Homo sapiens MRPL16, Large ribosomal subunit protein uL16m (entries 1 to 208 of 626)

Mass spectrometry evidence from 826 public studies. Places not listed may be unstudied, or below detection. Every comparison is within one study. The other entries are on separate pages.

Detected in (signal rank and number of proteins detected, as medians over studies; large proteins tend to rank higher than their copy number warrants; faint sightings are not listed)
• lung microvascular endothelial cells  rank 110 of 4600 (1 study)
• PEO1 cells  rank 360 of 6300 (1 study)
• OV231 cells  rank 400 of 7200 (1 study)
• OV81.2 cells  rank 910 of 7200 (1 study)
• Flp-In T-REx 293 cells  rank 1200 of 8300 (1 study)
• rectal cancer  rank 850 of 4000 (1 study)
• KM12 cells  rank 1200 of 6700 (1 study)
• blastocyst  rank 1200 of 5800 (1 study)
• Calu-3 cells  rank 1400 of 7400 (2 studies, 1200 to 1600)
• H441 cells  rank 1500 of 7700 (2 studies, 1300 to 1600)
• VL-17A cells  rank 1300 of 6100 (1 study)
• prostate tumor orthograft (Homo sapiens with Mus musculus)  rank 930 of 3000 (1 study)
• 2-cell embryo  rank 1300 of 6100 (1 study)
• SK-N-BE(2) cells  rank 1400 of 6600 (2 studies, 1000 to 1800)
• HEK293T cells (Homo sapiens with Severe acute respiratory syndrome coronavirus 2)  rank 1300 of 5200 (1 study)
• proximal tubular epithelial cells  rank 1500 of 6400 (1 study)
• N/TERT-1 keratinocytes  rank 1600 of 6900 (1 study)
• Calu-3 cells (Homo sapiens with Severe acute respiratory syndrome coronavirus 2)  rank 1700 of 7400 (3 studies, 1400 to 4000)
• brainstem organoids  rank 1100 of 3000 (1 study)
• iPSC-derived dopaminergic neurons  rank 1800 of 8800 (1 study)
• bladder cancer cell lines  rank 1400 of 4900 (1 study)
• CD4+ T cells  rank 1700 of 7700 (2 studies, 1500 to 1900)
• HEL cells  rank 1500 of 5500 (1 study)
• BE(2)-C cells  rank 1700 of 7400 (1 study)
• H1299 cells  rank 1700 of 7500 (2 studies)
• MD55A3 cells  rank 1800 of 7700 (1 study)
• OVCAR-3 cells  rank 1900 of 8700 (2 studies, 610 to 3100)
• low-grade serous ovarian cancer cells  rank 1200 of 3400 (1 study)
• SK-N-BE(2)-C cells  rank 1400 of 4700 (1 study)
• SNU-C5 cells (Homo sapiens with Escherichia coli)  rank 2000 of 9100 (1 study)
• A375R cells  rank 1600 of 5600 (1 study)
• LS180 cells  rank 2200 of 11000 (1 study)
• 22Rv1 cells  rank 1500 of 5100 (9 studies, middle half 1400 to 1900)
• KM12C cells  rank 1800 of 6800 (1 study)
• A673 cells  rank 1600 of 5900 (2 studies, 690 to 2600)
• prostate cancer cells  rank 1800 of 7100 (3 studies, 560 to 2100)
• RD cells  rank 1900 of 7700 (2 studies, 1300 to 2500)
• Huh7 cells (Homo sapiens with MERS coronavirus)  rank 1800 of 6900 (1 study)
• SK-MEL-147 cells  rank 1900 of 8000 (1 study)
• germinal vesicle oocytes  rank 1700 of 6000 (1 study)
• NCI-H660 cells  rank 2100 of 9500 (1 study)
• A431 cells  rank 2000 of 7900 (3 studies, 1900 to 2900)
• HFFF2 cells  rank 1800 of 6700 (1 study)
• HT-29 cells  rank 1900 of 7100 (6 studies, 470 to 4100)
• HCC1937 cells  rank 1400 of 4100 (1 study)
• IMR-90 cells  rank 1900 of 7500 (1 study)
• CuFi-5 cells  rank 1300 of 3700 (1 study)
• BLM cells  rank 2000 of 7700 (1 study)
• induced hepatocytes  rank 1700 of 5900 (1 study)
• SNU-C5 cells  rank 2000 of 8000 (1 study)
• TT cells  rank 2000 of 8100 (1 study)
• occipital artery  rank 1500 of 4200 (1 study)
• prostate cancer organoids  rank 1900 of 7100 (1 study)
• gastric cancer cell lines  rank 2000 of 7500 (1 study)
• MEG-01 cells  rank 2000 of 7300 (2 studies, 1900 to 2100)
• HD-MB03 cells  rank 1500 of 4300 (2 studies, 1200 to 1800)
• Burkitt lymphoma tumor  rank 1600 of 4900 (1 study)
• embryonic stem cells  rank 2000 of 7100 (6 studies, 690 to 3100)
• endothelial colony forming cells  rank 2100 of 8300 (1 study)
• fibroblasts (Homo sapiens with Human betaherpesvirus 5)  rank 1900 of 6900 (1 study)
• low-grade serous ovarian carcinoma cell lines  rank 1800 of 5500 (1 study)
• JHOC-5 cells  rank 2000 of 6900 (2 studies, 1600 to 2300)
• HMC3 cells  rank 2100 of 8100 (2 studies, 1400 to 2900)
• Caco-2 cells  rank 1800 of 5700 (4 studies, 1300 to 1900)
• temporal artery  rank 1600 of 4200 (1 study)
• HMy2.C1R cells  rank 2100 of 7700 (1 study)
• RH36 cells  rank 1600 of 4300 (1 study)
• PSN1 cells  rank 2300 of 8900 (1 study)
• MV4-11 cells  rank 1900 of 6300 (6 studies, 970 to 3400)
• A2780 cells  rank 2100 of 7300 (3 studies, 1600 to 2300)
• lung endothelial cells  rank 2300 of 8500 (1 study)
• NUGC-4 cells  rank 1200 of 2300 (1 study)
• pancreatic cancer cells  rank 2000 of 6300 (3 studies, 660 to 4400)
• Caco-2 cells (Homo sapiens with Severe acute respiratory syndrome coronavirus 2)  rank 1800 of 4900 (3 studies, 1700 to 1800)
• KCNR cells  rank 2300 of 8700 (1 study)
• iPSC-derived endothelial cells  rank 2100 of 6700 (1 study)
• T-REx-293 cells  rank 2100 of 7100 (2 studies, 1300 to 3000)
• HSMM-C3 cells  rank 1600 of 4100 (1 study)
• LS1034 cells  rank 2200 of 7900 (1 study)
• SK-MEL-2 cells  rank 2300 of 8000 (1 study)
• HepG2 cells  rank 2000 of 6000 (20 studies, middle half 1300 to 2500)
• MAST109 cells  rank 2400 of 8700 (1 study)
• SK-N-BE(2) cells (Homo sapiens with Human alphaherpesvirus 3)  rank 1900 of 5600 (1 study)
• SH-SY5Y cells  rank 2200 of 7500 (13 studies, middle half 1900 to 2700)
• cervical squamous cell carcinoma cells  rank 2000 of 6300 (1 study)
• HT-1080 cells  rank 2300 of 8200 (3 studies, 2200 to 3400)
• SW620 cells  rank 2100 of 6700 (4 studies, 1800 to 2500)
• aortic smooth muscle cells  rank 1900 of 5300 (1 study)
• MCF10A cells  rank 2100 of 6800 (6 studies, 1200 to 3800)
• iPSC-derived cardiomyocytes  rank 2000 of 6100 (6 studies, 1100 to 3800)
• SU.86.86 cells  rank 2300 of 7900 (1 study)
• intestine  rank 1300 of 2600 (1 study)
• pancreatic neuroendocrine neoplasm  rank 2200 of 7000 (1 study)
• kidney endothelial cells  rank 2400 of 8500 (1 study)
• differentiated neural progenitor cells  rank 2000 of 5900 (1 study)
• glioma stem cells  rank 2200 of 7000 (3 studies, 650 to 2200)
• brain endothelial cells  rank 2400 of 8500 (1 study)
• cardiac organoids  rank 1900 of 5200 (2 studies, 1400 to 2400)
• HSC-6 cells  rank 1500 of 3200 (1 study)
• KYSE-270 cells  rank 2400 of 8300 (1 study)
• HL-60 cells  rank 2000 of 5500 (4 studies, 910 to 4100)
• interventricular septum  rank 2000 of 5400 (1 study)
• aortic endothelial cells  rank 2500 of 8600 (1 study)
• RC-K8 cells  rank 2400 of 7800 (1 study)
• H460 cells  rank 1800 of 4800 (2 studies, 1600 to 2100)
• MKN45 cells  rank 1300 of 2400 (1 study)
• valve interstitial cells  rank 2300 of 7600 (1 study)
• glioblastoma stem cells  rank 1300 of 2500 (1 study)
• SW1463 cells  rank 2500 of 8600 (1 study)
• skin organoid epidermis  rank 2300 of 7100 (1 study)
• Huh7 cells  rank 2300 of 7400 (9 studies, middle half 2100 to 3000)
• cytotrophoblast progenitor cells  rank 1500 of 2900 (1 study)
• HEK293T cells  rank 2000 of 5600 (36 studies, middle half 1600 to 2600)
• CD34+ hematopoietic stem/progenitor cells  rank 2300 of 7000 (1 study)
• breast tumor  rank 2100 of 5700 (2 studies, 1500 to 2600)
• cholangiocytes  rank 2400 of 7500 (1 study)
• LNCaP cells  rank 2100 of 6000 (7 studies, 820 to 2300)
• LPS141 cells  rank 2500 of 8200 (1 study)
• THP-1 macrophages (Homo sapiens with Vaccinia virus)  rank 2300 of 7200 (1 study)
• NCI-H1975 cells  rank 2000 of 5500 (2 studies, 2000 to 2100)
• KM12SM cells  rank 2300 of 6700 (1 study)
• U-87 MG cells  rank 2500 of 7900 (2 studies, 2200 to 2700)
• AML cells  rank 2200 of 6000 (3 studies, 1900 to 2600)
• MDA-MB-415 cells  rank 1800 of 4000 (1 study)
• A549 cells (Homo sapiens with Influenza A virus)  rank 2400 of 7100 (4 studies, 1800 to 2600)
• HEK293A cells  rank 1900 of 4400 (1 study)
• SK-MEL-28 cells  rank 2400 of 7000 (2 studies, 1400 to 3300)
• Mast97 cells  rank 2600 of 8700 (1 study)
• heart left ventricle  rank 2300 of 6800 (2 studies, 2200 to 2400)
• microglia  rank 2400 of 7200 (1 study)
• U2OS cells  rank 2300 of 6400 (15 studies, middle half 1900 to 2900)
• Huh7 cells (Homo sapiens with SARS coronavirus)  rank 2300 of 6500 (1 study)
• liver endothelial cells  rank 2600 of 8400 (1 study)
• PNT1A cells  rank 2100 of 5300 (1 study)
• Jurkat cells  rank 2500 of 7500 (8 studies, middle half 2000 to 3900)
• THP-1 cells  rank 2100 of 5600 (12 studies, middle half 1900 to 2700)
• MIA PaCa-2 cells  rank 2200 of 6100 (8 studies, middle half 2000 to 2500)
• HEK293 Flp-In cells  rank 2600 of 8400 (1 study)
• iPSC-derived macrophages  rank 2400 of 7200 (2 studies, 1800 to 3100)
• RPE1 cells  rank 2000 of 4600 (3 studies, 1900 to 2700)
• 1321N1 cells  rank 3000 of 11000 (1 study)
• HEK293 cells  rank 2400 of 6600 (39 studies, middle half 1900 to 2900)
• keratinocytes  rank 1900 of 4300 (3 studies, 1600 to 2100)
• OVSAHO cells  rank 2000 of 5000 (1 study)
• mobilized peripheral blood CD34+ cells  rank 2700 of 8300 (1 study)
• ChiPS4 cells  rank 1800 of 3900 (1 study)
• Expi293F cells  rank 1700 of 3400 (1 study)
• C3A cells  rank 1700 of 3400 (1 study)
• LX-2 cells  rank 2500 of 7300 (2 studies, 1700 to 3400)
• skin tumor  rank 2400 of 6500 (1 study)
• trophectoderm-like cells  rank 2700 of 8600 (1 study)
• cancer cell lines  rank 2500 of 6900 (2 studies, 770 to 4200)
• blood outgrowth endothelial cells  rank 2700 of 8300 (1 study)
• 1BR3-hTERT cells  rank 2500 of 7400 (1 study)
• T47D cells  rank 1800 of 3800 (5 studies, 1300 to 3200)
• A549 cells (Homo sapiens with Influenza B virus)  rank 2200 of 5300 (1 study)
• bone marrow mesenchymal stem cells  rank 2200 of 5500 (2 studies, 1000 to 3400)
• MCF7 cells  rank 2400 of 6400 (21 studies, middle half 1800 to 3200)
• HaCaT cells  rank 2300 of 5800 (5 studies, 1000 to 3400)
• AGS cells  rank 2200 of 5300 (3 studies, 2100 to 2300)
• medulloblastoma  rank 2700 of 8200 (1 study)
• HCT116 cells  rank 2300 of 5700 (29 studies, middle half 1900 to 2600)
• SCC-25 cells  rank 1700 of 3300 (1 study)
• MCF7 and T47D cells  rank 2600 of 7400 (1 study)
• medulloblastoma tumor  rank 2800 of 8300 (1 study)
• PC-3 cells  rank 2500 of 6900 (7 studies, 2000 to 3500)
• LGG275 astrocytoma cells  rank 2200 of 5300 (1 study)
• EBC-1 cells  rank 2600 of 7100 (1 study)
• amniotic fluid cells  rank 1600 of 2700 (1 study)
• HaCaT cells (Homo sapiens with Human alphaherpesvirus 1)  rank 2300 of 5800 (1 study)
• SK-N-SH cells (Homo sapiens with Severe acute respiratory syndrome coronavirus 2)  rank 2100 of 4600 (1 study)
• HBLAK cells  rank 1500 of 2400 (1 study)
• SW480 cells  rank 2700 of 7400 (6 studies, 1300 to 3100)
• jejunal enterocytes  rank 2400 of 6200 (1 study)
• mesenchymal stem cells  rank 2600 of 7200 (2 studies, 2000 to 3300)
• iPSC-derived astrocytes  rank 2600 of 6800 (4 studies, 1600 to 3100)
• endometrium  rank 2000 of 4000 (1 study)
• colorectal tumor  rank 2400 of 6100 (3 studies, 2200 to 3400)
• NCI-H929 cells  rank 2900 of 8500 (1 study)
• neuroblastoma cells  rank 1900 of 3800 (1 study)
• lung adenocarcinoma cells  rank 2600 of 7100 (2 studies, 830 to 4500)
• D283 Med cells  rank 3100 of 9600 (1 study)
• LNCaP AI cells  rank 2600 of 6700 (1 study)
• MEL202 R625G-DEG cells  rank 2800 of 7900 (1 study)
• cardiac endothelial cells  rank 2900 of 8400 (1 study)
• myocardium  rank 2500 of 6000 (1 study)
• HFFF2 cells (Homo sapiens with Human betaherpesvirus 5)  rank 2600 of 6800 (1 study)
• 293T cells  rank 2800 of 7600 (1 study)
• SKOV3-IP1 cells  rank 2500 of 6300 (1 study)
• IMR-32 cells  rank 1800 of 3200 (1 study)
• SK-MEL-239 cells  rank 2200 of 4700 (1 study)
• EA.hy926 cells  rank 2800 of 7900 (2 studies, 2800 to 2900)
• MFM223 and MDA-MB-231 cells  rank 2700 of 6900 (1 study)
• induced pluripotent stem cells  rank 2800 of 7700 (14 studies, middle half 2000 to 3800)
• NCI-H292 cells  rank 2500 of 6000 (1 study)
• MelJuSo cells  rank 2300 of 5000 (2 studies, 1700 to 2800)
• leukemic stem/progenitor cells  rank 2800 of 7800 (1 study)
• AC16 cells  rank 2600 of 6500 (2 studies, 1600 to 3500)
• HFFF-TERT fibroblasts (Homo sapiens with Human betaherpesvirus 5)  rank 2800 of 7800 (1 study)
• MO3.13 cells  rank 1800 of 3100 (1 study)
• vertebra bone marrow  rank 2400 of 5400 (1 study)
• DAOY cells  rank 2500 of 5900 (2 studies, 2100 to 2800)
• cultured cancer cells  rank 2900 of 8300 (1 study)
• 293T cells (Homo sapiens with Severe acute respiratory syndrome coronavirus 2)  rank 2800 of 7600 (1 study)
• HUVEC  rank 2800 of 7500 (4 studies, 2200 to 2900)
• jejunal enteroids  rank 2700 of 6700 (1 study)
• LP-1 cells  rank 2900 of 8100 (1 study)
• craniopharyngioma  rank 2400 of 5300 (1 study)